Homo sapiens TMEM94 (Transmembrane protein 94)

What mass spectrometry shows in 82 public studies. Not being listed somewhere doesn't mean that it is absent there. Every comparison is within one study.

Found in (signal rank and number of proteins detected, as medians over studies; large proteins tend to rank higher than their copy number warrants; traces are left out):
  luminal progenitor cells  no. 660 of 5800 (1 study)
  CA1 region of hippocampus  no. 1800 of 5300 (1 study)
  hippocampus  no. 1800 of 5300 (1 study)
  entorhinal cortex  no. 1900 of 4800 (1 study)
  prefrontal cortex  no. 3100 of 8500 (1 study)
  IMR-90 cells  no. 2900 of 7500 (1 study)
  white matter  no. 3000 of 6900 (1 study)
  LGG275 astrocytoma cells  no. 2700 of 5300 (1 study)
  parietal cortex  no. 2300 of 3700 (1 study)
  perirhinal cortex  no. 2700 of 4900 (1 study)
  UPMM3 cells  no. 2200 of 3200 (1 study)
  medulloblastoma  no. 3600 of 8200 (1 study)
  medulloblastoma tumor  no. 3600 of 8300 (1 study)
  temporal cortex  no. 2800 of 4800 (2 studies, 2500 to 3200)
  cerebral cortex  no. 3200 of 6100 (2 studies, 3000 to 3400)
  D283 Med cells  no. 4000 of 9600 (1 study)
  occipital cortex  no. 2600 of 3800 (1 study)
  COR-L24 cells  no. 3800 of 8500 (1 study)
  kidney  no. 3300 of 6400 (1 study)
  differentiated neural progenitor cells  no. 3200 of 5900 (1 study)
  Merkel cell carcinoma xenograft tumor (Homo sapiens with Mus musculus)  no. 4600 of 11000 (1 study)
  A549 cells (Homo sapiens with Influenza A virus)  no. 4200 of 8600 (1 study)
  iPSC-derived neurons  no. 4200 of 8100 (3 studies, 4000 to 5400)
  proximal tubular epithelial cells  no. 3800 of 6400 (1 study)
  skin tumor  no. 3800 of 6500 (1 study)
  NB1 cells  no. 3900 of 6700 (1 study)
  iPSC-derived neural cells  no. 4400 of 8300 (1 study)
  germinal vesicle oocytes  no. 3800 of 6000 (1 study)
  craniopharyngioma  no. 3600 of 5300 (1 study)
  Caco-2 cells  no. 3600 of 5200 (1 study)
  iPSC-derived neuronal cells  no. 4400 of 7600 (1 study)
  valve interstitial cells  no. 4500 of 7600 (1 study)
  CD4+ T cells  no. 4700 of 7700 (1 study)
  HEK293T cells  no. 4900 of 7800 (3 studies, 4400 to 5400)
  cerebral organoids  no. 4800 of 7500 (3 studies, 4100 to 5000)
  KYSE-270 cells  no. 5200 of 8300 (1 study)
  ARPE-19 cells  no. 5400 of 8300 (1 study)
  neural stem cells  no. 5500 of 8400 (2 studies, 4500 to 6500)
  iPSC-derived cardiomyocytes  no. 6400 of 11000 (1 study)
  HEK293 cells  no. 5800 of 8400 (2 studies, 5600 to 6000)
  SW1463 cells  no. 6000 of 8600 (1 study)
  NCI-H660 cells  no. 6300 of 9500 (1 study)

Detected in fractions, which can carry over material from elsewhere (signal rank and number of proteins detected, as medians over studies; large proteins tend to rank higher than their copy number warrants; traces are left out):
  REH cells, cell surface  no. 180 of 2300 (1 study)
  SUP-B15 cells, cell surface  no. 180 of 2300 (1 study)
  BEL-1 cells, cell surface  no. 210 of 2300 (1 study)
  SEM cells, cell surface  no. 230 of 2400 (1 study)
  B-ALL cell lines, cell surface  no. 140 of 750 (1 study)
  RS4;11 cells, cell surface  no. 270 of 2600 (1 study)
  TOM-1 cells, cell surface  no. 260 of 2300 (1 study)
  myeloma cell lines, cell surface  no. 220 of 850 (1 study)
  plasma cells, cell surface  no. 470 of 3500 (1 study)
  EBV B lymphoblastoid cells, cell surface  no. 500 of 2700 (1 study)
  RPMI 8226 cells, cell surface  no. 760 of 3400 (1 study)
  T128 cells, cell surface  no. 690 of 2800 (1 study)
  L363 cells, cell surface  no. 720 of 3000 (1 study)
  A549 cells, early endosomes (Homo sapiens with Influenza A virus)  no. 1200 of 7400 (1 study)
  metastatic melanoma tissue, extracellular vesicles  no. 1100 of 6000 (1 study)
  A549 cells, late endosomes (Homo sapiens with Influenza A virus)  no. 1400 of 7200 (1 study)

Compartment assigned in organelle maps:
  plasma membrane (UniProt gives endoplasmic reticulum)  HEK293 cells, SGBS preadipocytes

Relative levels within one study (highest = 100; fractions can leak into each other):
  HCC1419 cells 100, T47D cells 85, MCF7 cells 69, HCC38 cells 62, down to MDA-MB-157 cells 52
  REH cells cell surface 100, SUP-B15 cells cell surface 79, SEM cells cell surface 73, TOM-1 cells cell surface 68, down to BV-173 cells cell surface 11
  COR-L24 cells 100, KYSE-270 cells 32, SU.86.86 cells 3, TT cells 3
  fractions of neural stem cells: nucleus 100, whole 53, cytosol 47
  fractions of MDA-MB-231 cells: motile vesicles 100, large extracellular vesicles 83, blebbisomes 82, small extracellular vesicles 46

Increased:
  human cerebral organoids derived from stem cells | day 25 vs day 0 of differentiation | 1.5× (n=4)
  human neural stem cells differentiated in culture for 14 days vs human neural stem cells in culture | 14 days of differentiation (PBS) vs undifferentiated | 1.6× (n=3)
  human HEK cells with inducible His-tagged SPG7 | doxycycline-induced SPG7 E409Q vs uninduced (DMSO) | 1.6× (n=5)
  human IMR90 lung fibroblasts | 8 uM Bortezomib (4 h) vs untreated, proliferative cells | 1.6× (n=4)
  H9 human embryonic stem cells differentiating into induced neurons by NGN2 induction | day 2 vs day 0 of neuronal differentiation | 1.6× (n=2)
  H9 human embryonic stem cells differentiating into induced neurons by NGN2 induction | day 4 vs day 0 of neuronal differentiation | 1.9× (n=2)
  H9 human embryonic stem cells differentiating into induced neurons by NGN2 induction | day 6 vs day 0 of neuronal differentiation | 2× (n=2)
  H9 human embryonic stem cells differentiating into induced neurons by NGN2 induction | day 8 vs day 0 of neuronal differentiation | 1.4× (n=2); this study has 2 more such comparisons
  human iPSC-derived cells carrying doxycycline-inducible NGN2, cultured feeder-free | day 7 of neuronal induction vs undifferentiated iPSCs | 2.2× (n=3)
  human iPSC-derived cells carrying doxycycline-inducible NGN2, cultured feeder-free | day 14 of neuronal induction vs undifferentiated iPSCs | 2.8× (n=3)
  human Ff-I01 iPSCs differentiated into hepatocyte-like cells in 2D culture | day 13 of differentiation vs day 0 iPSCs | 1.9× (n=3)
  human Ff-I01 iPSCs differentiated into hepatocyte-like cells in 2D culture | day 17 of differentiation vs day 0 iPSCs | 3.5× (n=2)
  human Ff-I01 iPSCs differentiated into hepatocyte-like cells in 2D culture | day 21 of differentiation vs day 0 iPSCs | 1.8× (n=3)
  human KM-12 colorectal cancer cells | 100 nM CG-428 (2 h) vs DMSO | 1.5× (n=3)
  human LUHMES cells differentiated towards neurons in culture | day 15 of differentiation vs day 0, wild type | quantified only in WT day 15 (n=3)
  extracellular vesicles secreted by human MOLM-14 acute myeloid leukemia cells | 100 nM crenolanib vs DMSO control | 1.9× (n=3)
  extracellular vesicles secreted by human MOLM-14 acute myeloid leukemia cells | 10 nM crenolanib plus 50 nM HPI-1 vs DMSO control | 1.6× (n=3)
  human OCI-Ly18 diffuse large B cell lymphoma cells | EZH2 inhibitor vs DMSO | 2.6× (n=4)
  human SH-SY5Y neuroblastoma cells | differentiated vs undifferentiated, wild type | 2.4× (n=3)
  human SW1222 colorectal cancer cells | hypoxia vs normoxia, both at pH 7.4 | 2.3× (n=3)
  human SW1222 colorectal cancer cells | hypoxia vs normoxia, both at pH 6.4 | 1.9× (n=3)

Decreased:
  frontal cortex tissue homogenates from human donors | cerebral amyloid angiopathy vs non-demented controls (Braak 0-3) | 2.2× (n=5)
  human KOLF2.1J iPSCs differentiated into neurons in culture | day 3 of neuronal differentiation vs undifferentiated iPSCs | 1.6× (n=5)
  membrane proteins from human lung adenocarcinoma cell lines | CL1-5 cell line vs CL1-0 cell line | 2.3× (n=3)
  human MCF7 breast cancer cells | tamoxifen-resistant (TAMR) vs parental, both serum-starved and unstimulated | 1.8× (n=3)
  human OMM2.5 uveal melanoma cells expressing Cas9 with a doxycycline-inducible CDS2 sgRNA | doxycycline-induced CDS2 knockout vs DMSO vehicle | 1.5× (n=3)
  human PSN1 pancreatic cancer cells | JNJ-64619178 plus indisulam (96 h) vs DMSO | 1.7× (n=8)
  human induced pluripotent stem cell-derived retinal pigment epithelium monolayers | 12 h after enzymatic dissociation vs undissociated monolayer | 1.6× (n=3)
  human induced pluripotent stem cell-derived retinal pigment epithelium monolayers | 48 h after enzymatic dissociation vs undissociated monolayer | 1.4× (n=3)

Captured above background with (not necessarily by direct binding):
  anti-FLAG pull-downs from human HEK293T cells transfected with N-terminal Strep-Flag-tagged constructs | CEP70 CC1-2 fragment pull-down vs RAF1 control pull-down | 5.3× (n=6)
  streptavidin pull-downs from human HEK293 T-REx cells expressing BirA*-FLAG fusions, induced with tetracycline and treated with biotin | EPHA2-BirA*-FLAG BioID vs YFP-BirA*-FLAG control | quantified only in EPHA2 BioID (n=3)
  streptavidin pull-downs of biotinylated proteins from human HEK293 T-REx cells expressing miniTurboID-V5 | PRICKLE2 miniTurboID vs miniTurboID alone | 3.9× (n=5)
  streptavidin pull-downs of biotinylated proteins from human HEK293 T-REx cells expressing miniTurboID-V5 | PRICKLE3 miniTurboID vs miniTurboID alone | 3.3× (n=5)

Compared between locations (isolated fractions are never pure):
  extracellular vesicles from human MDA-MB-231 breast cancer cells | MoVes vs small EVs | 2.2× higher (n=3)
  human neural stem cells | nucleus vs whole cell input | 1.8× higher (n=4)
  human neural stem cells | nucleus vs cytosol | 2.1× higher (n=4)

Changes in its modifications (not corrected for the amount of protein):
  S1354 phosphorylation (Q12767): human ML-1 cells | 10% serum (10 min) vs untreated | 2.6× lower (n=4)
  S221 phosphorylation (Q12767): human WM239a melanoma cells stably expressing BRAF V600E | trametinib (1 µM, 2 h) vs DMSO | 2.7× higher (n=4)
  S225 phosphorylation (Q12767): human RPE-1 retinal pigment epithelial cells | DYRK1A(WT)-SFB overexpression vs parental | 1.4× higher (n=4)
  S225 phosphorylation (Q12767): human RPE-1 retinal pigment epithelial cells | kinase-dead DYRK1A(K188R)-SFB vs wild-type DYRK1A-SFB overexpression | 1.5× lower (n=4)
  S444 and/or S445 phosphorylation (Q12767): human OVCAR5 ovarian cancer cells | cisplatin for 24 h vs untreated, V5 control cells | 2.5× higher (n=4)
  S445 phosphorylation (Q12767): human cardiac myocytes (HCM) in culture | 10% serum (10 min) vs untreated | 62× lower (n=4)
  S445 phosphorylation (Q12767): human MCF-7 breast cancer cells | FGF4 (1 h) vs untreated | 3.4× lower (n=3)
  S445 phosphorylation (Q12767): differentiated human SGBS adipocytes at day 12 | 2 µM rosiglitazone vs solvent control | 12× lower (n=4)
  S445 phosphorylation (Q12767): differentiated human SGBS adipocytes at day 12 vs human SGBS preadipocytes | differentiated adipocytes (solvent) vs preadipocytes | 4.9× higher (n=4)
  S454 phosphorylation (Q12767): human MIA PaCa-2 cells | 10% serum (10 min) vs untreated | 11× higher (n=4)
  S454 phosphorylation (Q12767): differentiated human SGBS adipocytes at day 12 vs human SGBS preadipocytes | differentiated adipocytes (solvent) vs preadipocytes | quantified only in solvent (n=4)
  S457 phosphorylation (Q12767): differentiated human SGBS adipocytes at day 12 | 2 µM rosiglitazone vs solvent control | quantified only in solvent (n=4)
  S457 phosphorylation (Q12767): differentiated human SGBS adipocytes at day 12 vs human SGBS preadipocytes | differentiated adipocytes (solvent) vs preadipocytes | quantified only in solvent (n=4)
  S473 phosphorylation (Q12767): human cardiac myocytes (HCM) in culture | 10% serum (10 min) vs untreated | 1.8× lower (n=4)
  S473 phosphorylation (Q12767): human DLD-1 cells | 10% serum (10 min) vs untreated | 2.3× lower (n=4)
  S473 phosphorylation (Q12767): human ML-1 cells | 10% serum (10 min) vs untreated | 4.6× lower (n=4)
  S509 phosphorylation (Q12767): human cardiac myocytes (HCM) in culture | 10% serum (10 min) vs untreated | 5.9× higher (n=4)
  S668 phosphorylation (Q12767): human D425 medulloblastoma cells | Prostetin (250 nM, 1 h) vs DMSO, both stimulated with bFGF | 1.5× lower (n=3)
  S797 phosphorylation (Q12767): washed blood platelets from healthy adult volunteers | CRP-XL (10 µg/ml, 5 min) vs resting | 1.5× higher (n=5)
  S798 phosphorylation (Q12767): human 5637 bladder cancer cells | hypoxia and glucose deprivation vs normoxia and glucose-replete | 3.1× lower (n=3)
  S798 phosphorylation (Q12767): washed blood platelets from healthy adult volunteers | CRP-XL (10 µg/ml, 5 min) vs resting | 1.4× higher (n=5)
  S798 phosphorylation (Q12767): human HaCaT cells | 10% serum (10 min) vs untreated | 5.8× higher (n=4)
  S798 phosphorylation (Q12767): human MIA PaCa-2 cells | 10% serum (10 min) vs untreated | 1.7× higher (n=4)
  Y369 phosphorylation (Q12767): human ML-1 cells | 10% serum (10 min) vs untreated | 22× lower (n=4)